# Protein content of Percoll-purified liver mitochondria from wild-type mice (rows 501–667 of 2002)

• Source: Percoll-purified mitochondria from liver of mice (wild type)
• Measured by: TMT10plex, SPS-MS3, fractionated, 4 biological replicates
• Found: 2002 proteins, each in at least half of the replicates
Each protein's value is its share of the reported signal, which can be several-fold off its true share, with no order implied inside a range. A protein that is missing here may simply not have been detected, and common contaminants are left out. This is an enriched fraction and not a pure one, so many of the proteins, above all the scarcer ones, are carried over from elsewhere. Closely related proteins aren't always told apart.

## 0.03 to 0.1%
• Abcd3 – ATP-binding cassette sub-family D member 3 — known location: peroxisome
• Aimp1 – Aminoacyl tRNA synthase complex-interacting multifunctional protein 1 — known location: nucleus and cytoplasm
• Aldh5a1 – Succinate-semialdehyde dehydrogenase, mitochondrial — known location: mitochondrion
• Apoa4 – Apolipoprotein A-IV — known location: secreted
• Arpc4 – Actin-related protein 2/3 complex subunit 4 — known location: cytoplasm and cytoskeleton
• Asph – Aspartyl/asparaginyl beta-hydroxylase — known location: endoplasmic reticulum and sarcoplasmic reticulum membrane
• Atp6v1e1 – V-type proton ATPase subunit E 1 — known location: apical cell membrane and cytoplasmic vesicle
• Bin2 – Bridging integrator 2 — known location: cytoplasm and cell projection
• Cbr4 – 3-oxoacyl-[acyl-carrier-protein] reductase — known location: mitochondrion
• Cobll1 – Cobl-like 1
• Coro1b – Coronin-1B — known location: cytoplasm and cytoskeleton
• Coro1c – Coronin-1C — known location: cell membrane and cell projection
• Creg1 – Protein CREG1 — known location: secreted
• Dhodh – Dihydroorotate dehydrogenase (quinone), mitochondrial — known location: mitochondrion
• Dhrs13 – Dehydrogenase/reductase SDR family member 13 — known location: secreted
• Epb41l2 – Band 4.1-like protein 2 — known location: cytoplasm and cytoskeleton
• Fth1 – Ferritin heavy chain — known location: cytoplasm and cytoplasmic vesicle
• Gapdh – Glyceraldehyde-3-phosphate dehydrogenase — known location: cytoplasm and cytosol
• Gfm1 – Elongation factor G, mitochondrial — known location: mitochondrion
• Gjb1 – Gap junction beta-1 protein — known location: cell membrane and cell junction
• Glyctk – Glycerate kinase — known location: cytoplasm
• Golim4 – Golgi integral membrane protein 4 — known location: Golgi and endosome membrane
• Gstk1 – Glutathione S-transferase kappa 1 — known location: mitochondrion
• Hcls1 – Hematopoietic lineage cell-specific protein — known location: mitochondrion
• Krt19 – Keratin, type I cytoskeletal 19
• Mat1a – S-adenosylmethionine synthase isoform type-1
• Mrpl28 – Large ribosomal subunit protein bL28m — known location: mitochondrion
• Mrpl42 – Large ribosomal subunit protein mL42 — known location: mitochondrion
• Mrpl44 – Large ribosomal subunit protein mL44 — known location: mitochondrion
• Mrpl48 – Large ribosomal subunit protein mL48 — known location: mitochondrion
• Mthfsl – 5-formyltetrahydrofolate cyclo-ligase
• Myh10 – Myosin-10 — known location: cell projection and lamellipodium
• Myl12a – Myosin, light chain 12A, regulatory, non-sarcomeric
• Myl6 – Myosin light polypeptide 6
• Ndufa10 – NADH dehydrogenase [ubiquinone] 1 alpha subcomplex subunit 10, mitochondrial — known location: mitochondrion
• Ndufa8 – NADH dehydrogenase [ubiquinone] 1 alpha subcomplex subunit 8 — known location: mitochondrion
• Numb – Protein numb homolog — known location: cell membrane and endosome membrane
• Palmd – Palmdelphin — known location: cytoplasm and cell projection
• Pdzk1 – Na(+)/H(+) exchange regulatory cofactor NHE-RF3 — known location: membrane and cell membrane
• Prodh – Proline dehydrogenase 1, mitochondrial — known location: mitochondrion
• Q9D7E4 – UPF0449 protein C19orf25 homolog
• Rdx – Radixin — known location: cell membrane and cytoplasm
• Rpl18 – Large ribosomal subunit protein eL18 — known location: cytoplasm and cytosol
• Rpl22 – Large ribosomal subunit protein eL22 — known location: cytoplasm
• Rpl23 – Large ribosomal subunit protein uL14 — known location: cytoplasm
• Rpl7 – Large ribosomal subunit protein uL30 — known location: cytoplasm
• Rps25 – Small ribosomal subunit protein eS25 — known location: cytoplasm
• Rps5 – Small ribosomal subunit protein uS7 — known location: cytoplasm and nucleus
• Serpinc1 – Antithrombin-III — known location: secreted and extracellular space
• Sfxn1 – Sideroflexin-1 — known location: mitochondrion
• Slc25a12 – Electrogenic aspartate/glutamate antiporter SLC25A12, mitochondrial — known location: mitochondrion
• Slc25a42 – Mitochondrial coenzyme A transporter SLC25A42 — known location: mitochondrion
• Slc27a2 – Long-chain fatty acid transport protein 2 — known location: endoplasmic reticulum and peroxisome
• Snx2 – Sorting nexin-2 — known location: early endosome membrane and cell projection
• Sorbs3 – Vinexin — known location: cell junction and focal adhesion
• Spcs2 – Signal peptidase complex subunit 2 — known location: endoplasmic reticulum
• Suox – Sulfite oxidase, mitochondrial — known location: mitochondrion
• Tmem214 – Transmembrane protein 214 — known location: endoplasmic reticulum
• Tnks1bp1 – 182 kDa tankyrase-1-binding protein — known location: nucleus and cytoplasm
• Triap1 – TP53-regulated inhibitor of apoptosis 1 — known location: mitochondrion
• Uggt1 – UDP-glucose:glycoprotein glucosyltransferase 1 — known location: endoplasmic reticulum

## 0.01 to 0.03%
• Abcd2 – ATP-binding cassette sub-family D member 2 — known location: peroxisome
• Abhd11 – sn-1-specific diacylglycerol lipase ABHD11 — known location: mitochondrion
• Acaca – Acetyl-CoA carboxylase 1 — known location: cytoplasm and cytosol
• Acad9 – Complex I assembly factor ACAD9, mitochondrial — known location: mitochondrion
• Acot2 – Acyl-coenzyme A thioesterase 2, mitochondrial — known location: mitochondrion
• Acsm3 – Acyl-coenzyme A synthetase ACSM3, mitochondrial — known location: mitochondrion
• Actr2 – Actin-related protein 2 — known location: cytoplasm and cytoskeleton
• Aga – N(4)-(beta-N-acetylglucosaminyl)-L-asparaginase — known location: lysosome
• Agps – Alkyldihydroxyacetonephosphate synthase, peroxisomal — known location: peroxisome
• Ahcy – Adenosylhomocysteinase — known location: cytoplasm and melanosome
• Akap9 – A-kinase anchor protein 9 — known location: Golgi and cytoplasm
• Aldh3a2 – Aldehyde dehydrogenase family 3 member A2 — known location: membrane and microsome membrane
• Asah1 – Acid ceramidase — known location: lysosome and secreted
• Atpaf1 – ATP synthase mitochondrial F1 complex assembly factor 1 — known location: mitochondrion
• Baat – Bile acid-CoA:amino acid N-acyltransferase — known location: cytoplasm and cytosol
• Bad – Bcl2-associated agonist of cell death — known location: mitochondrion and cytoplasm
• Cct3 – T-complex protein 1 subunit gamma — known location: cytoplasm
• Cdv3 – Protein CDV3 — known location: cytoplasm
• Clpb – Mitochondrial disaggregase — known location: mitochondrion
• Clpp – ATP-dependent Clp protease proteolytic subunit, mitochondrial — known location: mitochondrion
• Cnpy4 – Protein canopy homolog 4 — known location: secreted
• Cpt1a – Carnitine O-palmitoyltransferase 1, liver isoform — known location: mitochondrion
• Crat – Carnitine O-acetyltransferase — known location: endoplasmic reticulum and peroxisome
• Ctnna1 – Catenin alpha-1 — known location: cytoplasm and cytoskeleton
• Ctsz – Cathepsin Z — known location: lysosome
• Dctn2 – Dynactin subunit 2 — known location: cytoplasm and cytoskeleton
• Decr1 – 2,4-dienoyl-CoA reductase [(3E)-enoyl-CoA-producing], mitochondrial — known location: mitochondrion
• Dnajb11 – DnaJ homolog subfamily B member 11 — known location: endoplasmic reticulum
• Dnajc1 – DnaJ homolog subfamily C member 1 — known location: endoplasmic reticulum and nucleus
• Dnajc15 – DnaJ homolog subfamily C member 15 — known location: mitochondrion
• Eif4h – Eukaryotic translation initiation factor 4H — known location: cytoplasm and perinuclear region
• Fkbp2 – Peptidyl-prolyl cis-trans isomerase FKBP2 — known location: endoplasmic reticulum
• Fmo5 – Flavin-containing monooxygenase 5 — known location: microsome membrane and endoplasmic reticulum
• Gldc – Glycine dehydrogenase (decarboxylating), mitochondrial — known location: mitochondrion
• Gusb – Beta-glucuronidase — known location: lysosome and endoplasmic reticulum
• H1-4/H1-3/H1-2/… – Histone H1.4 — known location: nucleus and chromosome
• Hbb-b1 – Hemoglobin subunit beta-1
• Hibch – 3-hydroxyisobutyryl-CoA hydrolase, mitochondrial — known location: mitochondrion
• Hk1 – Hexokinase-1 — known location: mitochondrion and cytoplasm
• Hmgb3 – High mobility group protein B3 — known location: nucleus and chromosome
• Hnrnpa2b1 – Heterogeneous nuclear ribonucleoproteins A2/B1 — known location: nucleus and nucleoplasm
• Hoga1 – 4-hydroxy-2-oxoglutarate aldolase, mitochondrial — known location: mitochondrion
• Htatip2 – Protein HTATIP2 — known location: cytoplasm
• Itgb1 – Integrin beta-1 — known location: cell membrane and cell projection
• Itsn1 – Intersectin-1 — known location: endomembrane system and synapse
• Lrp1 – Prolow-density lipoprotein receptor-related protein 1 — known location: cell membrane and membrane
• Lyrm4 – LYR motif-containing protein 4 — known location: mitochondrion and nucleus
• Man2b2 – Epididymis-specific alpha-mannosidase — known location: secreted
• Map7 – Ensconsin — known location: cytoplasm and perinuclear region
• Mcl1 – Induced myeloid leukemia cell differentiation protein Mcl-1 homolog — known location: membrane and cytoplasm
• Mecr – Enoyl-[acyl-carrier-protein] reductase, mitochondrial — known location: mitochondrion
• Metap1d – Methionine aminopeptidase 1D, mitochondrial — known location: mitochondrion
• Mff – Mitochondrial fission factor — known location: mitochondrion and peroxisome
• Mgat1 – Alpha-1,3-mannosyl-glycoprotein 2-beta-N-acetylglucosaminyltransferase — known location: Golgi and cytoplasm
• Mif – Macrophage migration inhibitory factor — known location: secreted and cytoplasm
• Mlycd – Malonyl-CoA decarboxylase, mitochondrial — known location: cytoplasm and mitochondrion
• Mpc2 – Mitochondrial pyruvate carrier 2 — known location: mitochondrion
• Mrpl1 – Large ribosomal subunit protein uL1m — known location: mitochondrion
• Mrpl18 – Large ribosomal subunit protein uL18m — known location: mitochondrion
• Mrpl52 – Large ribosomal subunit protein mL52 — known location: mitochondrion
• Mrpl54 – Large ribosomal subunit protein mL54 — known location: mitochondrion
• Mrps14 – Small ribosomal subunit protein uS14m — known location: mitochondrion
• Mrps15 – Small ribosomal subunit protein uS15m — known location: mitochondrion
• Mrps31 – Small ribosomal subunit protein mS31 — known location: mitochondrion
• Mrps6 – Small ribosomal subunit protein bS6m — known location: mitochondrion
• Mrps9 – Small ribosomal subunit protein uS9m — known location: mitochondrion
• Myh14 – Myosin-14
• Ndufa4 – Cytochrome c oxidase subunit NDUFA4 — known location: mitochondrion
• Ndufaf2 – NADH dehydrogenase [ubiquinone] 1 alpha subcomplex assembly factor 2 — known location: mitochondrion
• Ndufb5 – NADH dehydrogenase [ubiquinone] 1 beta subcomplex subunit 5, mitochondrial — known location: mitochondrion
• Nfu1 – NFU1 iron-sulfur cluster scaffold homolog, mitochondrial — known location: mitochondrion and cytoplasm
• Nherf2 – Na(+)/H(+) exchange regulatory cofactor NHE-RF2 — known location: endomembrane system and nucleus
• Nudt12 – NAD-capped RNA hydrolase NUDT12 — known location: cytoplasm and peroxisome
• Paics – Bifunctional phosphoribosylaminoimidazole carboxylase/phosphoribosylaminoimidazole succinocarboxamide synthetase
• Pdia5 – Protein disulfide-isomerase A5 — known location: endoplasmic reticulum
• Pex39 – Peroxisomal biogenesis factor 39 — known location: peroxisome
• Pgam1/Pgam2 – Phosphoglycerate mutase 1
• Pgk1 – Phosphoglycerate kinase 1 — known location: cytoplasm and cytosol
• Pnkd – Paroxysmal nonkinesiogenic dyskinesia
• Ppp1r12a – Protein phosphatase 1 regulatory subunit 12A — known location: cytoplasm and cytoskeleton
• Prdx4 – Peroxiredoxin-4 — known location: cytoplasm and endoplasmic reticulum
• Rbm14 – RNA-binding protein 14 — known location: nucleus and nucleolus
• Rpl22l1 – Ribosomal protein eL22-like 1
• Rpl35a – Large ribosomal subunit protein eL33 — known location: cytoplasm
• Rpl36a – Large ribosomal subunit protein eL42 — known location: cytoplasm
• Rps16 – Small ribosomal subunit protein uS9 — known location: cytoplasm and nucleus
• Rps18 – Small ribosomal subunit protein uS13 — known location: cytoplasm
• Rps27l – Small ribosomal subunit protein eS27-like
• Sars2 – Serine--tRNA ligase, mitochondrial — known location: mitochondrion
• Sec61b – Protein transport protein Sec61 subunit beta — known location: endoplasmic reticulum
• Slc25a1 – Tricarboxylate transport protein, mitochondrial — known location: mitochondrion
• Slc25a4 – ADP/ATP translocase 1 — known location: mitochondrion and membrane
• Spryd4 – SPRY domain-containing protein 4
• Sqor – Sulfide:quinone oxidoreductase, mitochondrial — known location: mitochondrion
• Srpra – Signal recognition particle receptor subunit alpha — known location: endoplasmic reticulum
• Stbd1 – Starch-binding domain-containing protein 1 — known location: preautophagosomal structure membrane and endoplasmic reticulum
• Stom – Stomatin — known location: cell membrane and cytoplasm
• Sts – Steryl-sulfatase — known location: microsome membrane and endoplasmic reticulum
• Tkt – Transketolase
• Tns1 – Tensin-1 — known location: cell surface and cell junction
• Trnt1 – CCA tRNA nucleotidyltransferase 1, mitochondrial — known location: mitochondrion and cytoplasm
• Tubb5 – Tubulin beta-5 chain — known location: cytoplasm and cytoskeleton
• Txndc12 – Thioredoxin domain-containing protein 12 — known location: endoplasmic reticulum
• Ugt1a1 – UDP-glucuronosyltransferase 1A1 — known location: endoplasmic reticulum
• Urah – 5-hydroxyisourate hydrolase — known location: peroxisome
• Vcl – Vinculin — known location: cell membrane and cell junction